**PA14_51860, HIT domain-containing protein in Pseudomonas aeruginosa**

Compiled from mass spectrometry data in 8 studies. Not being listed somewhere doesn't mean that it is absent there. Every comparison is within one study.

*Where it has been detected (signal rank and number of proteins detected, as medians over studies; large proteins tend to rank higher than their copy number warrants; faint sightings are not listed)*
- pellicle biofilm	no. 170 of 1800 (1 study)
- cultured cells	no. 650 of 2400 (7 studies, 280 to 1200)

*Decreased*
- nutrient-replete growth vs 48 h nitrogen starvation [Pseudomonas aeruginosa UCBPP-PA14 cells in MOPS minimal medium]: 3.5× (n=4)
- 3 h vs 1 h of growth [Pseudomonas aeruginosa PA14 liquid cultures]: 2.2× (n=4)